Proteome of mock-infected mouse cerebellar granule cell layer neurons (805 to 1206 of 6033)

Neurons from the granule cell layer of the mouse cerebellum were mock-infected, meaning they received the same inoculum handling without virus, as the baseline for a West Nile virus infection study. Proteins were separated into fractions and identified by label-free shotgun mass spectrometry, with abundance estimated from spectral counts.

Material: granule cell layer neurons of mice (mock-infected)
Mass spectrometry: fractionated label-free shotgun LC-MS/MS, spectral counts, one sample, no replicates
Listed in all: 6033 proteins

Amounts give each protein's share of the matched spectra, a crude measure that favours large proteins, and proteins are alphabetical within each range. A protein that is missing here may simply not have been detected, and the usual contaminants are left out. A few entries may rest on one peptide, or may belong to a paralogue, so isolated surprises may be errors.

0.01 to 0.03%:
Aak1; Abce1; Abcf1; Abr; Acaa1a; Acad9; Acadm; Acadvl; Acbd3; Acot1/Acot2; Acp1; Actbl2; Actl6a; Actn1; Actr2; Add2; Adprh; Agps; Ahcyl1/Ahcyl2; Ahsa1; Aifm1; Aimp1; Aldh1l2; Aldh4a1; Aldh7a1; Aldh9a1; Alyref.
Anapc1; Ankfy1; Ankrd17; Anxa4; Ap1g1; Apba1; Apc; Apex1; Apmap; Arcn1; Arfgef1; Arfgef3; Arid1a; Arpc1a; Arpc3; Asns; Atp1b2; Atp5pb; Atxn2l; Baiap2; Bcl2l13; Bclaf1; Birc6; Brox; Bsn; Btf3; Bub3.
Cadm2; Cadm3; Calu; Camk4; Capza1; Casp3; Cbr1; Ccdc88a; Cdc37; Cenpv; Cherp; Ckmt1; Clic4; Cmas; Cnpy2; Cope; Cops2; Cox4i1; Cox5b; Cplx1; Cpsf1; Cpsf6; Ctbp2; Ctnnbl1; Ctnnd1; Ctnnd2; Cul1.
Cul2; Cul5; Cyb5r3; D1Pas1/Ddx3x/Ddx3y; Dbi; Dcps; Dctn4; Ddost; Dek; Dhx29; Dhx30; Dhx36; Dido1; Dis3; Dlat; Dlg3; Dnaja2; Dnajb11; Dnajc7; Dnm2; Dnmt3a; Dnpep; Dock11; Dpp3; Dus3l; Dync1li2; Eif3e.
Eif3j1/Eif3j2; Eif3k; Eif3l; Eif4g2; Eif4g3; Eif5; Eif5b; Elp1; Elp2; Ep400; Ephb2; Erh; Erlin2; Erp44; Etf1; Exosc10; Farp1; Farsa; Farsb; Fermt2; Fkbp3; Fkbp5; Fkbp8; Fto; G6pdx; Gapvd1; Gatad2b.
Gatm; Gcc2; Git1; Git2; Gls; Gmfb; Gna13; Gnai1; Gnai3; Gnaq; Golga2; Golga3; Got1; Gphn; Gpm6b; Gps1; Gria2; Gripap1; Grk2; Gsk3b; Gspt1; Gsr; Gstp1/Gstp2; Gtpbp1; H2bc4/H2bc9/H2bc14/…; Hadh; Hectd1.
Hip1; Hmgn1; Hsd17b10; Ide; Igf2r; Ik; Ilkap; Impdh2; Ipo7; Irf2bpl; Itgb1; Itpa; Kdm1a; Kif21b; Klc2; Lap3; Lasp1; Lgals3; Lman1; Lmna; Lrpap1; Lrrc47; Lta4h; Madd; Manf; Maoa; Map2k6.
Map4k4; Mapk8ip3; Mapre2; Mapre3; Mccc1; Mff; Mif; Mtco2; Mtdh; Mtor; Mvd; Myo6; Naca; Nacad; Nae1; Napg; Nav1; Naxd; Ncbp1; Ncoa5; Ndrg2; Ndufa5; Ndufa8; Ndufa9; Ndufv2; Nfia; Nfib.
Nherf1; Nme2; Nova1; Nptn; Nrcam; Nrdc; Nucb1; Nup133; Nup155; Nup93; Nup98; Nvl; Nxf1; Os9; Pacs1; Paics; Pak1; Papss1; Pcca; Pclo; Pcmt1; Pcna; Pdxp; Pfdn2; Pfn2; Pgrmc1; Phyhipl.
Plaa; Plcd1; Plcg1; Plrg1; Plxna1; Pnn; Pogz; Por; Ppfia3; Ppil4; Ppm1a; Ppm1h; Ppme1; Ppp1r12a; Ppp1r21; Ppp1r9b; Ppp5c; Prkar1a; Prmt1; Prpf31; Prps1; Psat1; Psma3; Psmb2; Psmb6; Psmb7; Psmd4.
Psmd5; Ptbp1; Ptpn11; Ptpn23; Qdpr; Rab10; Rab11a/Rab11b; Rab1b; Rab3c; Rab5a/Rab5b/Rab5c; Rab6a; Rab6b; Rabep1; Rabgap1; Rac1; Rad23b; Ranbp1; Ranbp3; Rap1a/Rap1b; Rasa3; Rbbp4; Rbm39; Rbmxl1; Rcc1; Rcn2; Relch; Reln.
Rims1; Rnf213; Rnf214; Rnf40; RO60; Rpl13a; Rpl14; Rpl17; Rpl18; Rpl18a; Rpl23a; Rpl24; Rpl30; Rplp0; Rplp1; Rpn2; Rprd2; Rps10; Rps11; Rps12; Rps13; Rps16; Rps19; Rps24; Rps26; Rps28; Rps5.
Rps6ka1; Rps6ka5; Rps9; Rrm1; Rtf1; Rtn1; RTRAF; Sarm1; Sarnp; Sbf1; Sccpdh; Scfd1; Sec22b; Sephs1; Septin2; Septin5; Sfxn1; Sgpl1; Sltm; Smarce1; Smc2; Smc4; Smg1; Smu1; Snap47; Snap91; Snrnp40.
Snrnp70; Snrpb/Snrpn; Snw1; Snx6; Sphkap; Srgap3; Srsf5; Srsf7; St13; Stat1; Stat3; Strbp; Strn4; Stx12; Sugt1; Sun2; Sv2a; Syn2; Tbca; Tbcd; Tiprl; Tnpo1; Tom1l2; Trim2; Trip12; Trrap; Tsn.
Ttll12; Tubb6; Txn; U2af1/U2af1l4; Uba3; Ube2o; Ube2v2; Ube4b; Ugp2; Unc5c; Uqcrb; Usp4; Vamp2/Vamp3; Vat1; Vcl; Wars1; Washc2; Wdr47; Wdr7; Xpo5; Xrcc6; Ylpm1; Zfpm2; Zmym2.